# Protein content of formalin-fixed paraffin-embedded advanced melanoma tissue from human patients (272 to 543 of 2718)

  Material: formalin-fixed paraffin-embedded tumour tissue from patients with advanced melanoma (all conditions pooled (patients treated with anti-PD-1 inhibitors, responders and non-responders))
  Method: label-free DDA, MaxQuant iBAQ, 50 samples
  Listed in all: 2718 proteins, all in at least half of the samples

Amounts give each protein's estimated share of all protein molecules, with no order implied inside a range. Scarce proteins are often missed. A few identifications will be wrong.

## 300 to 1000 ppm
  AHNAK
  AHSG
  AK2
  ANXA4
  ANXA6
  APOA4
  ATP5F1D
  ATP5ME
  ATP6V1B2
  BLVRB
  CALML5
  CAT
  CCDC124
  CDV3
  CHCHD2/CHCHD2P9
  CKAP4
  CLU
  CNDP2
  COL12A1
  COL3A1
  CORO1B
  CTNNB1
  CTSD
  CYB5A
  DDX5
  DPYSL3
  EDF1
  EIF4B
  EIF5A/EIF5A2/EIF5AL1
  EMILIN1
  EZR
  FGG
  FTH1
  FUBP1
  GPI
  GPNMB
  H1-3
  HCLS1
  HLA-DRA
  HMGB1
  HMGN2/HMGN3
  HMGN4
  HNRNPA0
  HNRNPL
  HSPA9
  IGHG2
  IGHM
  ILF3
  JPT1
  KCTD12
  KGD4
  KRT17
  LAP3
  MAP4
  MATR3
  NPM1
  NSFL1C
  NUCB1
  P4HB
  PABPN1
  PCBP1
  PCMT1
  PDAP1
  PDLIM1
  PGRMC1
  PRELP
  PSMA1
  PSMA7
  RAB11B/RAB11A
  RBM14
  RPL10A
  RPL23
  RPL27
  RPL3
  RPL9
  RPS15
  RPS27
  RPS3A
  RPS5
  S100A1
  S100A4
  S100A9
  SARNP
  SDCBP
  SEPTIN2
  SERBP1
  SERPINA3
  SERPINH1
  SNCA
  SNRPD2
  SNRPD3
  SNRPE
  SOD1
  SPTAN1
  SRSF1
  SYNCRIP
  TALDO1
  TGFBI
  THY1
  TMEM109
  TPSAB1/TPSB2
  TXNDC5
  UBE2N/UBE2NL
  UBE2V1
  VAMP2
  VAMP3
  VCL
  WARS1
  YWHAH
  ZYX

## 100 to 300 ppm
  ACTN1
  AHCY
  ANXA11
  ARHGAP4
  ARHGDIB
  ARPC1B
  ARPC5
  ATP5PF
  ATP6V1A
  ATP6V1E1
  BANF1
  BCAP31
  BOLA2
  C3
  C4B
  CALR
  CANX
  CAPZA1
  CARHSP1
  CAVIN3
  CCT2
  CCT6A
  CHCHD3
  CHTOP
  CLIC1
  CLTB
  CMA1
  COL14A1
  COX4I1
  CRIP2
  CST3
  CTSZ
  CTTN
  CUTA
  CYB5R3
  CYBRD1
  CYCS
  DBNL
  DDX17
  DDX39B
  DES
  DLST
  DPT
  DYNLRB1/DYNLRB2
  DYRK1B
  EFHD2
  EIF4H
  EMD
  ERP29
  ETFB
  EWSR1
  FABP4
  FKBP3
  FMOD
  FSCN1
  GDI2
  GLRX
  GNAI2
  H1-10
  HLA-B
  HLA-C
  HLA-DRB1
  HMGB2
  HNRNPH1
  HNRNPH3
  HP1BP3
  HPX
  HSP90AA1
  HSPA6
  IGKV2-30/IGKV2D-30
  ILF2
  IQGAP1
  ITIH1
  JPT2
  KRT16
  KRT6A
  LAMP1
  LAMTOR1
  LGALS3BP
  LMAN1
  LMNB2
  LSP1
  MACROH2A1
  MAPK1
  MAPRE1
  MARCKS
  MARCKSL1
  MDH1
  MRTO4
  MTDH
  MTPN
  MVP
  NDUFA2
  NENF
  NES
  NUDT21
  OTC
  PDCD5
  PDIA4
  PFDN1
  PFDN2
  PFDN6
  PGLS
  PHB2
  PPFIA3
  PSMB6
  PTMS
  PURA
  RAB5C
  RAB7A
  RACK1
  RAD23B
  RANBP1
  RAP1B/RAP1BL
  RBBP4
  RCN3
  RHOA
  RPL10
  RPL22
  RPL36AL/RPL36A
  RPS15A
  RPS2
  RPS24
  RPS26/RPS26P11
  RTCB
  S100A7
  SCAMP3
  SEPTIN9
  SERPINF1
  SLIRP
  SND1
  SNRNP70
  SNRPA
  SNRPA1
  SNRPD1
  SNX3
  SPTBN1
  SRP14
  SSR4
  STAT1
  STIP1
  STOM
  TAPBP
  TAX1BP3
  TF
  TIMM8A
  TLN1
  TMPO
  TMX1
  TOLLIP
  TPM1
  TRIM28
  TUBB2A
  TXLNG
  TXNDC17
  UBA1
  UQCRC2
  VAMP8
  VASP
  WDR1
  XRCC6
  YWHAG